Cupriavidus necator atpC – ATP synthase epsilon chain

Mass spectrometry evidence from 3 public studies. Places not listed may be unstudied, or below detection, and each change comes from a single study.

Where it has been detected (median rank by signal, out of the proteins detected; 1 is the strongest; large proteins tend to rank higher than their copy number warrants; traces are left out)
cultured cells; no. 90 of 2000 (3 studies, 81 to 370)

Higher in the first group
5% CO2 vs 0.05% CO2 — Cupriavidus necator H16 strain 2071 autotrophic cultures — 1.7x (n=3)

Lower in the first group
dilution rate 0.25 per h vs 0.05 per h, both fructose-limited — Cupriavidus necator H16 cells from substrate-limited chemostats — 1.7x (n=4)